## 128up, Guanylate binding protein 128up in Drosophila melanogaster

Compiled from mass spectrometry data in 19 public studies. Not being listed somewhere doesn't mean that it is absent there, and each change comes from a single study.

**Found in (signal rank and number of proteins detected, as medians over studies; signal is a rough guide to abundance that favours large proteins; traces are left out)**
• S2R+ cells — rank 490 of 4200 (1 study)
• testis — rank 1000 of 5700 (1 study)
• embryo — rank 540 of 1600 (1 study)
• S2 cells — rank 500 of 1400 (1 study)
• S2 cells (Drosophila melanogaster with Cricket paralysis virus) — rank 500 of 1400 (1 study)
• larva — rank 1100 of 5100 (2 studies, 1000 to 1100)
• prepupa — rank 1300 of 6900 (1 study)
• preblastoderm embryo extract — rank 780 of 2500 (1 study)
• flight muscle — rank 820 of 2200 (1 study)
• whole body — rank 1400 of 4900 (2 studies, 830 to 2100)
• midgut — rank 910 of 1900 (2 studies, 800 to 1000)
• head — rank 1800 of 5300 (3 studies, 1300 to 1900)

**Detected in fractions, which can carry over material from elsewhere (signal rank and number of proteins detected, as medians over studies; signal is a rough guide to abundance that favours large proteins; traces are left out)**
• L2-4 cells, soluble nuclear extract — rank 180 of 3800 (1 study)
• embryo, nucleus — rank 340 of 3600 (1 study)
• L2-4 cells, chromatin — rank 350 of 3400 (1 study)
• ovarian somatic cells, chromatin — rank 210 of 690 (1 study)
• L2-4 cells, cytoplasm — rank 480 of 3300 (1 study)
• Kc167 cells, nucleus — rank 520 of 3600 (1 study)
• L2-4 cells, membranes — rank 630 of 3900 (1 study)
• L2-4 cells, final pellet — rank 600 of 3300 (1 study)
• S2 cells, lipid droplets — rank 750 of 4100 (1 study)

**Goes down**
• POLγ exonuclease-deficient mtDNA mutator vs tamas wild-type control, in fat body of third instar Drosophila melanogaster larvae: 1.8-fold (n=4)